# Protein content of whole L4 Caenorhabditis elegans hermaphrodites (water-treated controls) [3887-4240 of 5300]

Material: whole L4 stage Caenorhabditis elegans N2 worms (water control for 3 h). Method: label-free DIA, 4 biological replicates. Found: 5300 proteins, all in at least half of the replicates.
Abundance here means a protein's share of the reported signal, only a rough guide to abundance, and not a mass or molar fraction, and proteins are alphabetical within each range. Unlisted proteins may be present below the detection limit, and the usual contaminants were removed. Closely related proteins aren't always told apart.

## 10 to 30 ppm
- Putative UDP-glucuronosyltransferase ugt-2 (AC3.8)
- Protein archease-like (arch-1)
- B0001.3a
- Protein kinase domain-containing protein (B0414.7a)
- B0513.2a
- Beclin homolog (bec-1)
- Tyrosine-protein phosphatase (C02B10.6)
- C02F4.1
- C04F5.8
- LSDAT_euk domain-containing protein (C05C12.3)
- C06A5.1
- Kinesin motor domain-containing protein (C06G3.2)
- Sugar transporter SWEET (C06G8.1)
- Putative UDP-glucuronosyltransferase ugt-64 (C07G3.9a)
- C07H6.4
- C09G9.1a
- Raptor_N domain-containing protein (C10C5.6a)
- ABC transporter domain-containing protein (C10C6.5)
- Putative UDP-glucuronosyltransferase ugt-28 (C10H11.4)
- Glyco_hydro_20 domain-containing protein (C14C11.3)
- Putative sarcosine oxidase (C15B12.1)
- GRIP domain-containing protein (C15C7.2)
- C15C7.4
- C15H9.5
- BSD domain-containing protein (C16C2.4a)
- C16D9.4
- RRM domain-containing protein (C17E4.5)
- WD_REPEATS_REGION domain-containing protein (C18E3.5)
- C18E9.5
- ANK_REP_REGION domain-containing protein (C18F10.7a)
- Carboxylic ester hydrolase (C23H4.7)
- MMS19_N domain-containing protein (C24G6.3)
- Uncharacterized protein C26F1.3 (C26F1.3)
- RPAP3_C domain-containing protein (C33H5.8)
- C34F6.10a
- C39E9.11
- C44B9.4
- Col_cuticle_N domain-containing protein (C44C10.1)
- Epoxide hydrolase (C45B11.6)
- C46F11.4
- Flavin-containing monooxygenase (C46H11.2)
- C49H3.8
- C3HC-type domain-containing protein (C49H3.9)
- SHNi-TPR domain-containing protein (C50B6.2)
- C54G7.2
- J domain-containing protein (C56C10.13a)
- Probable trafficking protein particle complex subunit 13 homolog (C56C10.7)
- Uncharacterized protein C56G2.3 (C56G2.3)
- Cation diffusion facilitator family protein 1 (cdf-1)
- Chromodomain-helicase-DNA-binding protein 3 homolog (chd-3)
- CAP-Gly domain-containing linker protein 1 homolog (clip-1)
- Arf-GAP with ANK repeat and PH domain-containing protein cnt-1 (cnt-1)
- Cuticle collagen 39 (col-39)
- Gut-specific cysteine proteinase (cpr-1)
- Tyrosine-protein kinase csk-1 (csk-1)
- Alpha-catulin (ctn-1)
- Cullin-5 (cul-5)
- Coelomocyte uptake defective protein 15 (cup-15)
- CWF19-like protein 2 homolog (cwf-19L2)
- Probable cytochrome P450 CYP44 (cyp-44A1)
- P-type domain-containing protein (D2096.3)
- Cholesterol 7-desaturase (daf-36)
- DAZ protein 1 (daz-1)
- C-mannosyltransferase dpy-19 (dpy-19)
- Condensin complex subunit 1 (dpy-28)
- Exchange factor for Arf-6 (efa-6)
- Protein EFR3 homolog (efr-3)
- Regulator of G-protein signaling egl-10 (egl-10)
- 1-phosphatidylinositol 4,5-bisphosphate phosphodiesterase beta egl-8 (egl-8)
- Abnormal embryogenesis protein 30 (emb-30)
- FYVE-type domain-containing protein (F01F1.4)
- F01G12.2b
- F08B6.3
- 3-hydroxy-3-methylglutaryl coenzyme A reductase (F08F8.2)
- F08F8.9a
- Col_cuticle_N domain-containing protein (F08G5.4)
- Protein AAR2 homolog (F10B5.2)
- AA_TRNA_LIGASE_II domain-containing protein (F10C2.6)
- DUF3402 domain-containing protein (F10E7.8a)
- F10E9.11
- E3 ubiquitin-protein ligase (F10G7.10)
- Rho-GAP domain-containing protein (F12F6.5a)
- F13B6.1
- F13D12.5
- Phosphotransferase (F14B4.2a)
- F14B8.5a
- F15B9.1
- CRAL-TRIO domain-containing protein (F18A11.2)
- Uncharacterized protein F19C6.2 (F19C6.2)
- F19C7.2
- RNase_H2-Ydr279 domain-containing protein (F21D5.6)
- F22E5.9
- C-type lectin domain-containing protein (F25B4.9)
- Ubiquitin-like domain-containing protein (F25D7.2)
- F26A3.3
- Uncharacterized protein F26A3.7 (F26A3.7)
- Protein TAPT1 homolog (F26F2.7)
- F28F5.3a
- long-chain-fatty-acid-CoA ligase (F28F8.2)
- PAP-associated domain-containing protein (F31C3.2a)
- SFM domain-containing protein (F32B6.3)
- Cholesterol 25-hydroxylase-like protein (F35C8.5)
- Sulfhydryl oxidase (F35G2.1a)
- CID domain-containing protein (F36A2.1a)
- Dilute domain-containing protein (F36D4.3a)
- F37B1.2
- Adenylyl cyclase-associated protein (F41G4.2a)
- F41H10.11
- GGACT domain-containing protein (F42A10.9)
- F43H9.1a
- Probable replication factor C subunit 5 (F44B9.8)
- F46B3.5
- Diacylglycerol kinase (F46H6.2c)
- Myosin motor domain-containing protein (F47G6.4a)
- Alpha-mannosidase (F48C1.1a)
- PRKCSH domain-containing protein (F48E8.4)
- F48F7.4
- RSD-2 domain-containing protein (F52G2.3)
- Sde2_N_Ubi domain-containing protein (F53F4.14)
- GST C-terminal domain-containing protein (F55A11.6a)
- MFS domain-containing protein (F55A4.8a)
- F55C7.7a
- F55G1.5
- Sulfhydryl oxidase (F56C11.3)
- F56C9.6a
- LLGL domain-containing protein (F56F10.4)
- Peptidase A1 domain-containing protein (F59D6.3)
- Fem-3 mRNA-binding factor 2 (fbf-2)
- Frataxin, mitochondrial (frh-1)
- Alpha-(1,3)-fucosyltransferase fut-6 (fut-6)
- Alpha-(1,6)-fucosyltransferase (fut-8)
- Gastrulation defective protein 1 (gad-1)
- Membrane-associated protein gex-3 (gex-3)
- Putative sodium-dependent excitatory amino acid transporter glt-3 (glt-3)
- Putative sodium-dependent excitatory amino acid transporter glt-4 (glt-4)
- G-protein regulator 2 (gpr-2)
- G protein-coupled receptor kinase 1 (grk-1)
- H16O14.1c
- H28G03.1a
- H35B03.2c
- Protein kinase domain-containing protein (H37N21.1)
- CRAL-TRIO domain-containing protein (H41C03.1)
- Small RNA 2'-O-methyltransferase (henn-1)
- Histone H1.3 (hil-3)
- Kinetochore protein Nuf2 homolog (him-10)
- Protein HIRA (hira-1)
- Liprin-beta homolog (hlb-1)
- Alpha N-terminal protein methyltransferase 1 (homt-1)
- Intermediate filament protein ifa-3 (ifa-3)
- Immunoglobulin domain and leucine-rich repeat-containing protein 2 (iglr-2)
- Innexin-3 (inx-3)
- Innexin-6 (inx-6)
- JC8.14
- JC8.7a
- K04F10.3b
- K06A9.1a
- K07B1.3
- Rad21_Rec8 domain-containing protein (K08A8.3a)
- Col_cuticle_N domain-containing protein (K08C9.4)
- K08E3.10
- Methyltransf_11 domain-containing protein (K09E4.3a)
- K09H9.8
- BPTI\/Kunitz inhibitor domain-containing protein (K11D12.7)
- Casein kinase I isoform delta (kin-20)
- Laminin subunit alpha lam-3 (lam-3)
- Ankyrin repeat and LEM domain-containing protein 2 homolog (lem-4)
- Tat-binding homolog 7 (lex-1)
- DNA ligase 1 (lig-1)
- Transcription factor lin-26 (lin-26)
- Raf homolog serine/threonine-protein kinase (lin-45)
- Lysozyme-like protein 7 (lys-7)
- Palmitoyltransferase (M18.8)
- TPR_REGION domain-containing protein (M7.2a)
- M7.8
- Male abnormal protein mab-31 (mab-31)
- Cell division cycle protein 27 homolog (mat-1)
- Dual specificity tyrosine-phosphorylation-regulated kinase mbk-2 (mbk-2)
- Modifier of cell death (mcd-1)
- Mediator of RNA polymerase II transcription subunit 22 (mdt-22)
- Mediator of RNA polymerase II transcription subunit 4 (mdt-4)
- MOG interacting and ectopic P-granules protein 1 (mep-1)
- Adenylyltransferase and sulfurtransferase MOCS3 (moc-3)
- Probable pre-mRNA-splicing factor ATP-dependent RNA helicase mog-1 (mog-1)
- Putative thiosulfate sulfurtransferase mpst-4 (mpst-4)
- Large ribosomal subunit protein uL11m (mrpl-11)
- Large ribosomal subunit protein bL32m (mrpl-32)
- Myotubularin-related protein 9 (mtm-9)
- Zinc metalloproteinase nas-14 (nas-14)
- Kinetochore protein ndc-80 (ndc-80)
- Transcriptional repressor NF-X1 homolog (nfx-1)
- Nicotinic receptor-associated protein 1 (nra-1)
- Nuclear exosome regulator NRDE2 (nrde-2)
- Mitogen-activated protein kinase kinase kinase nsy-1 (nsy-1)
- Protein nud-2 (nud-2)
- NTF2-related export protein (nxt-1)
- Serine/threonine-protein kinase par-4 (par-4)
- Polyadenylation and cleavage factor homolog 11 (pcf-11)
- Post-GPI attachment to proteins factor 2 (pgap-2)
- Probable DNA replication complex GINS protein PSF1 (psf-1)
- Probable DNA replication complex GINS protein PSF2 (psf-2)
- R02D3.4a
- Ion_trans_2 domain-containing protein (R05G9.2a)
- C-type lectin domain-containing protein (R06B10.3)
- R07B1.12
- ATP-dependent DNA helicase II subunit 2 (R07E5.8a)
- R08B4.1
- Uncharacterized protein R08D7.4 (R08D7.4)
- SSD domain-containing protein (R09H10.4)
- FYVE-type domain-containing protein (R11D1.10a)
- Rab3 GTPase-activating protein regulatory subunit (rbg-2)
- Replication factor C subunit 4 (rfc-4)
- Riboflavin transporter rft-2 (rft-2)
- Man(5)GlcNAc(2)-PP-dolichol translocation protein RFT1 (rfth-1)
- Mediator of RNA polymerase II transcription subunit 14 (rgr-1)
- RNA-splicing ligase RtcB homolog (rtcb-1)
- Suppressor of aph-1 (sao-1)
- Serine/threonine-protein kinase sax-1 (sax-1)
- Sterol regulatory element binding protein sbp-1 (sbp-1)
- NAD-dependent protein deacetylase sir-2.1 (sir-2.1)
- Structural maintenance of chromosomes protein 4 (smc-4)
- Structural maintenance of chromosomes protein 5 (smc-5)
- Nonsense-mediated mRNA decay factor SMG8 (smg-8)
- Sop-2-related protein 3 (sor-3)
- Sorbin and SH3 domain-containing protein 1 homolog (sorb-1)
- Spindly-like protein spdl-1 (spdl-1)
- Specificity protein transcription factor 3 (sptf-3)
- Xylosyltransferase sqv-6 (sqv-6)
- Helicase ssl-1 (ssl-1)
- Signal transducer and activator of transcription 1 (sta-1)
- Putative steroid dehydrogenase 1 (stdh-1)
- Pre-mRNA-splicing factor syf-2 (syf-2)
- RRM domain-containing protein (T01D1.2a)
- Alkyl transferase (T01G1.4)
- J domain-containing protein (T04A8.9)
- T05E8.3
- Uncharacterized protein T09B9.4 (T09B9.4)
- Col_cuticle_N domain-containing protein (T10B10.1)
- T10B11.6
- Sulfhydryl oxidase (T10H10.2)
- F-box domain-containing protein (T12B5.2)
- Acyl-CoA-binding protein homolog 5 (T12D8.3)
- T12G3.7
- Hcy-binding domain-containing protein (T13G4.4)
- Calponin-homology (CH) domain-containing protein (T15B12.1a)
- CHK domain-containing protein (T16G1.7)
- T17H7.7
- Uncharacterized protein T19C3.5 (T19C3.5)
- T19E7.6
- RING-type domain-containing protein (T20F5.7)
- T21E3.3
- T23B3.1a
- T23F2.1
- CRAL-TRIO domain-containing protein T23G5.2 (T23G5.2)
- Ubiquitin carboxyl-terminal hydrolase (T24B8.7a)
- J domain-containing protein (T24H10.3)
- DUF727 domain-containing protein (T24H7.3)
- T28C6.1a
- T28H10.3
- Transcription initiation factor TFIID subunit 5 (taf-5)
- Teneurin-1 (ten-1)
- Dimethyladenosine transferase 1, mitochondrial (tfbm-1)
- RNA polymerase I-specific transcription initiation factor tif-1A (tif-1A)
- Protein kinase C-like 1 (tpa-1)
- Trafficking protein particle complex subunit 8 (trpp-8)
- Probable tubulin polyglutamylase ttll-15 (ttll-15)
- Nucleoside-diphosphatase uda-1 (uda-1)
- Putative UDP-glucuronosyltransferase ugt-50 (ugt-50)
- UPF0375 protein ule-4 (ule-4)
- Kinesin-like protein unc-104 (unc-104)
- Serine/threonine-protein kinase unc-51 (unc-51)
- Protein vav-1 (vav-1)
- Tyrosine-protein phosphatase vhp-1 (vhp-1)
- Vacuolar protein sorting-associated protein 33A (vps-33.1)
- Phosphatidylinositol 3-kinase catalytic subunit type 3 (vps-34)
- Vacuolar protein sorting-associated protein 41 homolog (vps-41)
- Serine/threonine-protein kinase VRK1 (vrk-1)
- DM13 domain-containing protein (W01C8.5a)
- Lipase_GDSL domain-containing protein (W02B12.1)
- PDZ domain-containing protein (W03F11.6e)
- W04A4.5
- Galectin domain-containing protein (W04B5.3a)
- W06D4.2
- W06E11.1
- W07B3.2a
- W09G3.2
- WD repeat-containing protein 48 homolog (wdr-48)
- NADPH-dependent diflavin oxidoreductase 1 (Y113G7A.8a)
- Y119D3B.11
- Tr-type G domain-containing protein (Y119D3B.14)
- Arrestin_C domain-containing protein (Y17G7B.11)
- Y17G7B.17
- Probable RNA methyltransferase Y17G7B.18 (Y17G7B.18)
- PPIase cyclophilin-type domain-containing protein (Y17G7B.9)
- Y26E6A.3
- Y32B12B.2a
- Y32F6B.3
- Putative UDP-glucuronosyltransferase ugt-45 (Y37E11AR.5a)
- Y39A1A.6
- Palmitoyltransferase (Y39E4B.7)
- Y40B1B.8
- Y45F3A.2
- Rab-GAP TBC domain-containing protein (Y46G5A.1a)
- DNA polymerase (Y47D3A.29a)
- BED-type domain-containing protein (Y47D3B.9a)
- Y48A5A.3a
- G domain-containing protein (Y48E1B.2a)
- N2227 domain-containing protein (Y48E1C.2)
- Y49F6B.1
- ADF-H domain-containing protein (Y50D7A.10)
- Protein kinase domain-containing protein (Y50D7A.3a)
- Aa_trans domain-containing protein (Y51F10.4a)
- Y53F4B.11a
- Y53H1C.1a
- WD_REPEATS_REGION domain-containing protein (Y54E5B.2)
- Y54F10AM.10
- Y54F10BM.3
- Y54G2A.4
- RRM domain-containing protein (Y54H5A.3)
- Y55B1AR.2a
- Sema domain-containing protein (Y55F3AL.1a)
- Y55F3AM.8a
- Y56A3A.31a
- Y56A3A.6
- RRM domain-containing protein (Y57G11C.9a)
- Y61A9LA.3a
- Y62E10A.1
- Y62E10A.20
- Y65B4A.1
- AA_TRNA_LIGASE_II domain-containing protein (Y66D12A.23)
- Y67D2.3
- Y69A2AR.21
- HORMA domain-containing protein (Y69A2AR.30a)
- Y71D11A.2
- Y71F9AL.5
- HMG box domain-containing protein (Y71H2AM.17)
- Y73B6BL.27
- Y73B6BR.1a
- WD_REPEATS_REGION domain-containing protein (Y73E7A.9a)
- FAM172 family protein homolog Y75B8A.31 (Y75B8A.31)
- Y76A2B.5
- Nudix hydrolase domain-containing protein (Y92H12BL.5)
- Y92H12BL.7
- Basement membrane proteoglycan (ZC101.2m)
- VASt domain-containing protein (ZC328.3a)
- Probable methylthioribulose-1-phosphate dehydratase (ZC373.5)
- ZC410.4a
- ShKT domain-containing protein (ZC434.9a)
- UDP-glucuronosyltransferase (ZC455.6a)
- Calcium-transporting ATPase (ZK256.1a)
- ZK688.11
- Palmitoyltransferase (ZK757.4c)
- ZK792.1a
- ZK856.8
- PPM-type phosphatase domain-containing protein (ZK973.3)